Guk1 – Guanylate kinase, Mus musculus [Q64520]

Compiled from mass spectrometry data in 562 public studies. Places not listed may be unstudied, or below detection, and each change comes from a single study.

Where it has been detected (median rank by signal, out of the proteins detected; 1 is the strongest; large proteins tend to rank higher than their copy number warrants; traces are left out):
  cone photoreceptors | no. 66 of 1100 (1 study)
  neural retina | no. 330 of 6200 (2 studies, 330 to 340)
  rod photoreceptors | no. 160 of 1100 (1 study)
  retina | no. 330 of 3000 (16 studies, middle half 190 to 490)
  pancreatic beta cells | no. 380 of 2700 (2 studies, 200 to 560)
  cancer-associated fibroblasts | no. 670 of 5500 (1 study)
  mini-oocytes | no. 830 of 6000 (1 study)
  cultured hippocampal neurons | no. 790 of 4400 (1 study)
  pancreatic islets | no. 930 of 5700 (6 studies, 870 to 1500)
  primary neurons | no. 1200 of 9200 (1 study)
  cortical neurons (Mus musculus with West Nile virus) | no. 920 of 4800 (1 study)
  brainstem | no. 960 of 5000 (2 studies, 300 to 1600)
  Paneth cells (Mus musculus with Salmonella enterica) | no. 960 of 4600 (1 study)
  nucleus accumbens | no. 850 of 3400 (2 studies, 810 to 890)
  intestinal crypts | no. 940 of 4100 (1 study)
  Paneth cells | no. 1000 of 4600 (1 study)
  frontal cortex | no. 1000 of 4200 (3 studies, 920 to 3000)
  pancreas | no. 1100 of 4800 (4 studies, 250 to 1900)
  thalamus | no. 1500 of 8800 (1 study)
  hypothalamus | no. 1300 of 6000 (7 studies, 820 to 3000)
  NSC-34 cells | no. 1400 of 6300 (1 study)
  lens fiber cells | no. 870 of 2300 (1 study)
  reticulocytes | no. 820 of 2000 (1 study)
  colonic mucus | no. 740 of 1500 (1 study)
  CGR8 cells | no. 1500 of 6000 (1 study)
  Hoxb8-derived macrophages | no. 1400 of 5100 (2 studies, 530 to 2300)
  intestinal epithelial cells | no. 1700 of 7300 (1 study)
  sublingual gland | no. 1300 of 3900 (1 study)
  spinal cord | no. 1200 of 3400 (4 studies, 880 to 1600)
  small intestine | no. 1600 of 6000 (2 studies, 1500 to 1700)
  large intestine | no. 1800 of 7300 (1 study)
  cortical cultures (Mus musculus with Human alphaherpesvirus 1) | no. 1400 of 4100 (1 study)
  cortical cultures | no. 1400 of 4200 (1 study)
  oocytes | no. 1300 of 3700 (5 studies, 830 to 1800)
  testis | no. 1600 of 5500 (8 studies, middle half 1100 to 2300)
  B16 cells | no. 1600 of 5600 (1 study)
  left ventricle | no. 1500 of 4800 (5 studies, 1300 to 1800)
  cortical neurons | no. 1600 of 5200 (8 studies, middle half 1400 to 2000)
  sciatic nerve | no. 1700 of 6400 (5 studies, 1400 to 3100)
  spermatocytes | no. 1800 of 7000 (1 study)
  right ventricle | no. 1500 of 4800 (4 studies, 1400 to 1800)
  MIN6 cells | no. 2000 of 8300 (1 study)
  neuroblastoma tumor | no. 2000 of 8200 (2 studies, 1700 to 2400)
  immortalized bone marrow-derived macrophages | no. 1500 of 4300 (4 studies, 1000 to 3600)
  nucleus pulposus | no. 1500 of 4300 (1 study)
  dentate gyrus | no. 1400 of 3800 (2 studies, 1000 to 1800)
  lung | no. 1700 of 5700 (18 studies, middle half 1300 to 1900)
  cerebral cortex | no. 1800 of 6300 (11 studies, middle half 1500 to 2100)
  intestine | no. 2000 of 7600 (3 studies, 1500 to 2800)
  proximal colon | no. 1800 of 5900 (1 study)
  motor cortex | no. 1100 of 2100 (1 study)
  colon | no. 1500 of 3700 (10 studies, middle half 1300 to 1700)
  visceral adipose tissue | no. 1900 of 6300 (2 studies, 1000 to 2800)
  prostate | no. 1400 of 3100 (2 studies, 1300 to 1400)
  hippocampus | no. 1600 of 4300 (38 studies, middle half 1100 to 2000)
  pluripotent stem cells | no. 2100 of 7000 (1 study)
  iKras PDAC cells | no. 1800 of 5100 (1 study)
  cerebellum | no. 1700 of 4500 (10 studies, middle half 1400 to 2100)
  striatum | no. 1900 of 5400 (8 studies, middle half 1200 to 2500)
  cortico-hippocampal neurons | no. 1600 of 3800 (1 study)
  neural progenitor cells | no. 1700 of 4600 (2 studies, 1600 to 1900)
  olfactory bulb | no. 1900 of 5200 (2 studies, 1100 to 2600)
  brain | no. 1700 of 4400 (44 studies, middle half 1200 to 2100)
  round spermatids | no. 2000 of 6100 (2 studies, 2000 to 2100)
  embryo head | no. 2200 of 7400 (1 study)
  lung tumor | no. 1800 of 5000 (2 studies, 1600 to 2100)
  CD8+ T cells | no. 2100 of 6800 (9 studies, middle half 2000 to 2600)
  marginal zone B cells | no. 1800 of 4900 (1 study)
  splenic marginal zone B cells | no. 1800 of 4900 (1 study)
  glomerulus | no. 2100 of 6300 (3 studies, 610 to 3200)
  Pfa1 cells | no. 1700 of 4100 (1 study)
  gastruloids | no. 1900 of 5000 (1 study)
  subcutaneous adipose tissue | no. 2100 of 6200 (2 studies, 1600 to 2600)
  peritoneal macrophages | no. 2200 of 6800 (1 study)
  heart | no. 1800 of 4400 (21 studies, middle half 1600 to 2100)
  submandibular gland | no. 1700 of 3900 (1 study)
  splenic red pulp macrophages | no. 2200 of 6400 (1 study)
  aorta | no. 1900 of 4800 (1 study)
  peripheral nerve | no. 1500 of 2900 (1 study)
  Purkinje cells | no. 1400 of 2600 (1 study)
  Hoxb8-FL cells | no. 1400 of 2600 (1 study)
  epididymal white adipose tissue | no. 1900 of 4800 (5 studies, 1300 to 2300)
  prefrontal cortex | no. 2100 of 5600 (4 studies, 1700 to 4200)
  corpus callosum | no. 2000 of 5100 (2 studies)
  Hepa 1-6 cells | no. 2500 of 7800 (1 study)
  hippocampal CA pyramidal cell layer | no. 1700 of 3800 (1 study)
  left atrium | no. 2100 of 5300 (2 studies, 1900 to 2200)
  full-grown oocytes | no. 1700 of 3800 (2 studies, 1200 to 2300)
  medial prefrontal cortex | no. 1400 of 2400 (1 study)
  hippocampal neurons | no. 2400 of 7300 (2 studies, 1600 to 3300)
  embryonic stem cells | no. 2000 of 5000 (25 studies, middle half 1600 to 2600)
  cecum | no. 1900 of 4200 (1 study)
  morula | no. 1900 of 4300 (2 studies, 1300 to 2500)
  quadriceps muscle | no. 2000 of 4700 (2 studies, 1600 to 2400)
  forebrain | no. 2000 of 4700 (2 studies, 780 to 3200)
  spleen T cells | no. 1700 of 3300 (1 study)
  lymph node T cells | no. 2400 of 7000 (1 study)
  neural stem cells | no. 2300 of 6000 (2 studies, 1600 to 3000)
  heart left ventricle | no. 1900 of 4200 (5 studies, 1300 to 2600)
  retinal progenitor cells | no. 2000 of 4700 (1 study)
  diaphragm | no. 2300 of 6100 (1 study)
  Neuro-2a cells | no. 2100 of 5200 (4 studies, 1300 to 3300)
  natural killer cells | no. 2000 of 4600 (1 study)
  cortex | no. 1900 of 4200 (3 studies, 1100 to 1900)
  lens | no. 1700 of 3200 (1 study)
  NIH-3T3 cells | no. 2100 of 4900 (5 studies, 1900 to 2700)
  renal proximal tubule cells | no. 1400 of 2000 (1 study)
  AML12 cells | no. 2300 of 5800 (2 studies, 1800 to 2800)
  LLC cells | no. 2300 of 5500 (1 study)
  hepatocytes | no. 2200 of 5300 (4 studies, 1200 to 4100)
  spermatogonia | no. 2400 of 5900 (2 studies, 1900 to 2800)
  lung fibroblasts | no. 2600 of 7100 (1 study)
  small cell lung cancer cells | no. 2300 of 5700 (1 study)
  LM3 cells | no. 2300 of 5800 (1 study)
  stomach | no. 2700 of 7700 (3 studies, 1100 to 2800)
  soleus muscle | no. 2200 of 4800 (5 studies, 1700 to 2600)
  ventral tegmental area | no. 1800 of 3200 (1 study)
  pelvis | no. 2500 of 6100 (1 study)
  distal colon | no. 2500 of 6000 (1 study)
  NCU10K cells | no. 1900 of 3600 (1 study)
  right atrium | no. 2400 of 5500 (2 studies, 2300 to 2400)
  dorsal root ganglion | no. 3000 of 8800 (2 studies, 2600 to 3400)
  pancreatic cancer cells | no. 2700 of 7100 (1 study)
  liver | no. 2300 of 5200 (64 studies, middle half 1900 to 2800)
  bEnd.3 cells | no. 2400 of 5300 (2 studies, 1900 to 2900)
  sperm | no. 2200 of 4600 (2 studies, 1500 to 2900)
  brown adipose tissue | no. 2200 of 4600 (9 studies, middle half 1500 to 2600)
  circle of Willis | no. 2100 of 4000 (1 study)
  Ba/F3 cells | no. 2200 of 4300 (2 studies, 1800 to 2600)
  subcutaneous white adipose tissue | no. 2600 of 6100 (3 studies, 2500 to 2700)
  kidney tubules | no. 2600 of 6100 (2 studies, 1900 to 3300)
  activated B cells | no. 2900 of 7800 (2 studies, 2600 to 3200)
  CD4+ T cells | no. 2800 of 7100 (7 studies, 2500 to 4200)
  gastric epithelial cells | no. 2200 of 4400 (1 study)
  spleen | no. 2800 of 7000 (10 studies, middle half 2000 to 3300)
  tenocytes | no. 2600 of 6200 (1 study)
  cortical astrocytes | no. 2700 of 6500 (1 study)
  paw skin | no. 2800 of 6900 (2 studies, 2300 to 3300)
  Th2 cells | no. 2800 of 7100 (1 study)
  γδT17 cells | no. 2600 of 6100 (1 study)
  forearm bone | no. 2700 of 6400 (1 study)
  lung neutrophils | no. 2200 of 4000 (2 studies, 1600 to 2700)
  ovary | no. 2800 of 6900 (2 studies, 2600 to 3000)
  glomeruli | no. 3400 of 9700 (1 study)
  kidney | no. 2400 of 5100 (23 studies, middle half 1500 to 2900)
  naive CD4+ T cells | no. 2100 of 3800 (1 study)
  femur | no. 2700 of 6200 (1 study)
  bone marrow | no. 3000 of 7600 (2 studies, 2000 to 4000)
  dentate gyrus granule cell layer | no. 2100 of 3700 (1 study)
  kidney glomerulus | no. 3200 of 8800 (1 study)
  muscle | no. 2100 of 3500 (1 study)
  late 2-cell embryo | no. 2500 of 5200 (2 studies, 2200 to 2800)
  oocytes and preimplantation embryos | no. 1800 of 2600 (1 study)
  RAW264.7 cells | no. 2500 of 5300 (3 studies, 1400 to 3700)
  cultured microglia | no. 2900 of 7000 (1 study)
  activated splenocytes | no. 2500 of 5000 (1 study)
  posterior presomitic mesoderm | no. 3000 of 7400 (1 study)
  muscle stem cells | no. 2900 of 6900 (1 study)
  heart infarct border zone | no. 1900 of 2900 (1 study)
  hematopoietic progenitor cells | no. 2900 of 6600 (1 study)
  gonadal adipose tissue | no. 2900 of 6400 (1 study)
  preCFU-E bone marrow progenitors | no. 2400 of 4400 (1 study)
  gonadal white adipocytes | no. 3100 of 7600 (1 study)
  brain endothelial cells | no. 2700 of 5500 (3 studies, 1300 to 3200)
  T cells | no. 2700 of 5700 (2 studies, 2100 to 3300)
  astrocytes | no. 3000 of 6800 (2 studies, 2600 to 3300)
  spinal cord stem cell cultures | no. 2500 of 4900 (1 study)
  mixed forebrain culture | no. 2100 of 3300 (1 study)
  neocortex | no. 2600 of 5100 (1 study)
  pericytes | no. 2600 of 5000 (1 study)
  gastrocnemius muscle | no. 2400 of 4100 (3 studies, 1700 to 2600)
  thoracic aorta | no. 3400 of 7900 (1 study)
  small intestine epithelium | no. 2600 of 4900 (1 study)
  C2C12 cells | no. 3200 of 7200 (1 study)
  cardiac outflow tract | no. 3000 of 6200 (1 study)
  forebrain excitatory neurons | no. 2600 of 4700 (1 study)
  blood progenitor cells | no. 3500 of 8300 (1 study)
  embryonic cerebral cortex | no. 3000 of 6200 (2 studies, 2800 to 3200)
  liver-recruited macrophages | no. 2600 of 4600 (1 study)
  thymus | no. 3400 of 7900 (2 studies, 1900 to 5000)
  ileum | no. 3000 of 6100 (1 study)
  preMegE bone marrow progenitors | no. 2500 of 4200 (1 study)
  embryonic fibroblasts | no. 3200 of 6600 (14 studies, middle half 2500 to 3800)
  late 1-cell embryo | no. 2800 of 5200 (2 studies, 2400 to 3300)
  peritoneal exudate cells | no. 2700 of 4700 (1 study)
  N9 microglia | no. 3100 of 6300 (1 study)
  blood basophils | no. 2400 of 3700 (1 study)
  blastocyst | no. 2600 of 4400 (3 studies, 1800 to 2800)
  C2C12 myotubes | no. 2900 of 5400 (2 studies, 2000 to 3800)
  hippocampal graft (Homo sapiens with Mus musculus) | no. 3500 of 7600 (1 study)
  MH22a cells | no. 3200 of 6300 (1 study)
  primary myoblasts | no. 3100 of 6000 (1 study)
  T-cell blasts | no. 2600 of 4100 (1 study)
  cytotoxic T cells | no. 3300 of 6600 (5 studies, 3000 to 4100)
  primary hepatocytes | no. 2900 of 4900 (2 studies, 2200 to 3500)
  BV-2 cells | no. 3200 of 6200 (3 studies, 2700 to 3400)
  anterior presomitic mesoderm | no. 3600 of 7500 (1 study)
  spinal cord neural stem cells | no. 3000 of 5400 (1 study)
  head | no. 3100 of 5800 (1 study)
  somites | no. 3600 of 7500 (1 study)
  bone marrow-derived macrophages | no. 3300 of 6200 (7 studies, 1900 to 3800)
  B cells | no. 3400 of 6800 (2 studies, 2900 to 3900)
  alveolar type 2 cells | no. 2600 of 3700 (1 study)
  embryo | no. 3100 of 5400 (2 studies)
  colon epithelial cells | no. 3200 of 5800 (4 studies, 1800 to 4100)
  peritoneal mast cells | no. 3000 of 4700 (1 study)
  liver sinusoidal endothelial cells | no. 3500 of 6500 (1 study)
  ML-1 cells | no. 3600 of 7100 (1 study)
  colon (Mus musculus with Citrobacter rodentium) | no. 3000 of 4700 (1 study)
  skeletal muscle | no. 2900 of 4600 (5 studies, 1900 to 3200)
  hepatoma cells | no. 4000 of 8600 (1 study)
  intestinal organoids | no. 3200 of 5300 (2 studies, 2700 to 3700)
  spleen B cells | no. 3400 of 5900 (2 studies, 3300 to 3600)
  microglia | no. 3700 of 6700 (6 studies, 3000 to 4900)
  skin fibroblasts | no. 3300 of 5400 (1 study)
  activated CD4+ T cells | no. 3200 of 4800 (1 study)
  pancreatic epithelial cells | no. 3400 of 5400 (1 study)
  E0771 cells | no. 3700 of 6000 (1 study)
  IMG microglial cells | no. 4300 of 7700 (2 studies, 3900 to 4800)
  mast cells | no. 4000 of 6600 (1 study)
  B16-F10 cells | no. 4400 of 7400 (1 study)
  mIMCD3 cells | no. 3800 of 5400 (1 study)
  AML cells | no. 3800 of 5600 (1 study)
  spinal cord macrophages | no. 4700 of 8400 (1 study)
  J774A.1 cells | no. 4000 of 5900 (1 study)
  fibroblasts | no. 4700 of 7900 (1 study)
  mammary xenograft tumor (Homo sapiens with Mus musculus) | no. 4900 of 8100 (1 study)
  podocytes | no. 4900 of 7400 (1 study)

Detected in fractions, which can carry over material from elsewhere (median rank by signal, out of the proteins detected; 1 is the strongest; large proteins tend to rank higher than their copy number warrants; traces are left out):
  retina photoreceptor segments, photoreceptor segments | no. 220 of 3000 (1 study)
  retina outer nuclear layer, outer nuclear layer | no. 360 of 3200 (1 study)
  kidney, nuclear extract | no. 1000 of 7200 (1 study)
  hippocampus, cytosol | no. 1300 of 7800 (1 study)
  cerebral cortex, cytosol | no. 1400 of 8200 (1 study)
  stem cells, chromatin | no. 1100 of 4300 (1 study)
  brown adipose tissue, mitochondria | no. 1100 of 4300 (1 study)
  lung, nuclear extract | no. 1500 of 7400 (1 study)
  inferior colliculus, synaptosome-enriched P2 fraction | no. 1400 of 4700 (1 study)
  cerebral cortex, synaptosomes | no. 2100 of 8100 (1 study)
  hippocampus, synaptosomes | no. 2100 of 8100 (1 study)
  brain microvessels, microvascular fragments | no. 2300 of 9100 (1 study)
  cerebral cortex, synaptoneurosomes | no. 2300 of 8600 (1 study)

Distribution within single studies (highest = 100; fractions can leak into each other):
  left ventricle 100, right ventricle 70, right atrium 44, left atrium 42
  brain 100, heart 97, small intestine 84, large intestine 84, down to liver 22
  sciatic nerve 100, dorsal spinal cord 87, dorsal root ganglion 40, paw skin 24
  fractions of neural stem cells: cytosol 100, whole 59, nucleus 17
  cone photoreceptors 100, rod photoreceptors 62, retina 29

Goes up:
  trametinib plus nintedanib (3 days) vs untreated — secreted proteins in concentrated culture supernatant of mouse 9091 pancreatic cancer cells — 1.8× (n=3)
  trametinib plus nintedanib (7 days) vs untreated — secreted proteins in concentrated culture supernatant of mouse 9091 pancreatic cancer cells — 2× (n=3)
  day 3 vs day 0 of reprogramming, wild-type — mouse embryonic fibroblasts and early iPSC colonies during reprogramming with Yamanaka factors — 2.8× (n=3)
  day 3 vs day 0 of reprogramming, CYLD-deficient — mouse embryonic fibroblasts and early iPSC colonies during reprogramming with Yamanaka factors — 2.4× (n=3)
  72 h of epiblast-like cell induction vs untreated — mouse embryonic stem cells (E14TG2a) differentiated towards epiblast-like cells — 1.7× (n=4)
  epiblast-like stem cells (72 h) vs 2iL ground state — mouse E14Tg2a embryonic stem cells — 1.7× (n=3)
  XO vs XX wild type — female 1.8 XX mouse embryonic stem cells — 1.7× (n=6)
  4 weeks vs 1 week of age — kidney of C57BL/6J mice — 1.7× (n=10)
  postnatal day 30 vs postnatal day 1, wild type — whole lenses of postnatal day 30 C57BL/6J mice vs whole lenses of postnatal day 1 C57BL/6J mice — 1.5× (n=3)
  hepatocyte Tsc1 knockout with RagA GTP vs wild type — livers of adult female mice after 24 h fasting — 1.3× (n=4)
  IgE and IL-4 vs untreated — cultured primary mouse mast cells — 1.6× (n=4)
  IgE and IL-33 vs untreated — cultured primary mouse mast cells — 1.5× (n=4)
  IL-4 and IL-33 vs untreated — cultured primary mouse mast cells — 2.1× (n=4)
  IgE, IL-4 and IL-33 vs untreated — cultured primary mouse mast cells — 2.2× (n=4)
  Ndufs4 knockout vs non-targeting control — allograft tumors of mouse melanoma cells grown in C57BL/6 mice — 1.5× (n=4)
  4F mini-oocytes (day 21) vs in vivo fully grown oocytes — oocyte-like cells (mini-oocytes) induced in culture from mouse embryonic stem cells vs fully grown oocytes collected from ovaries of mice — 1.6× (n=3)
  valinomycin vs vehicle — mouse NIH-3T3 fibroblasts — 2.7× (n=3)
  round spermatids vs late diplotene spermatocytes — sorted male germ cells from mouse testis — 1.5× (n=3)
  14-week-old vs 4-week-old females — sciatic nerve of C57BL/6J mice — 1.5× (n=3)

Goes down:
  mTOR inhibitor (5 days) vs normal E4.5 — single pre-implantation mouse embryos — 1.9× (n=4)
  Compound 27 Elovl1 inhibitor (7 days) vs vehicle — membrane fraction of bone marrow cells from INR leukemic mice co-cultured with bone marrow endothelial cells — 2.2× (n=3)
  DSS colitis day 80 vs healthy — decellularized extracellular matrix of colon from mice — 2.3× (n=5)
  wild-type C. rodentium-attached cells (6 dpi) vs uninfected — EpCAM+ colonic epithelial cells sorted from distal colon of C57BL/6 mice — 2.1× (n=3)
  CRM12 C. rodentium-attached cells (6 dpi) vs uninfected — EpCAM+ colonic epithelial cells sorted from distal colon of C57BL/6 mice — 1.9× (n=3)
  Beng50 vs untreated, wild-type cells — cultured mouse cells with wild-type ZNG1 — 2× (n=4)
  CYLD-deficient vs wild-type, day 3 of reprogramming — mouse embryonic fibroblasts and early iPSC colonies during reprogramming with Yamanaka factors — 1.7× (n=3)
  CYLD-deficient vs wild-type, day 4 of reprogramming — mouse embryonic fibroblasts and early iPSC colonies during reprogramming with Yamanaka factors — 1.6× (n=3)
  24 h 2D culture of primary hepatocytes vs whole liver — primary hepatocytes isolated from liver of adult male C57BL/6NTac mice and 2D-cultured vs liver of adult male C57BL/6NTac mice — 1.7× (n=8)
  rd10 retinal degeneration vs wild type — retinas of young adult C57BL/6J mice raised in the dark until P28 then in cyclic light — 1.6× (n=6)

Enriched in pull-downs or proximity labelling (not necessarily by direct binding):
  SSBP1 antibody vs PABPC1 antibody — antibody-guided proximity-labeling pull-downs from mouse RAW264.7 macrophage cells — 3.1× (n=3)

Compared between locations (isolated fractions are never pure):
  brain capillary fraction vs whole brain lysate — Mus musculus — 4.2× lower (n=4)
  isolated brain endothelial cells vs full brain tissue — Mus musculus — 2.2× lower (n=4)
  distal vs proximal colon epithelium — Mus musculus — 2× lower (n=4)
  dorsal spinal cord vs dorsal root ganglia — Mus musculus — 2.2× higher (n=6)
  kidney vs brain — Mus musculus — 1.4× lower (n=2)
  kidney vs liver, ZT4 — Mus musculus nuclear extract — 6.4× higher (n=3)
  kidney vs liver, ZT7 — Mus musculus nuclear extract — 4.7× higher (n=3)
  left atrium vs left ventricle — heart tissue of mice — 2× lower (n=3)
  liver vs brain — Mus musculus — 1.5× lower (n=2)
  lung vs kidney — Mus musculus — quantified only in kidney (n=3)
  lung vs liver, ZT7 — Mus musculus nuclear extract — 5.2× higher (n=3)
  nucleus vs whole cell input — mouse neural stem cells — 3.4× lower (n=4)
  nucleus vs cytosol — mouse neural stem cells — 5.7× lower (n=4)
  outer nuclear layer vs photoreceptor segments, in control mice — Mus musculus — 1.9× lower (n=6)
  right atrium vs right ventricle — heart tissue of mice — 1.6× lower (n=3)

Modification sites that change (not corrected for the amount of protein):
  Y53 phosphorylation (Q64520): full-length Fgfr2 overexpression vs GFP — mouse NMuMG mammary epithelial cells stably expressing the indicated construct — quantified only in Fgfr2-FL (n=4)
  Y53 phosphorylation (Q64520): Fgfr2 lacking exon 18 overexpression vs GFP — mouse NMuMG mammary epithelial cells stably expressing the indicated construct — quantified only in Fgfr2-dE18 (n=4)
  Y53 phosphorylation (Q64520): Fgfr2 lacking exon 18 vs full-length Fgfr2 — mouse NMuMG mammary epithelial cells stably expressing the indicated construct — 3.3× higher (n=4)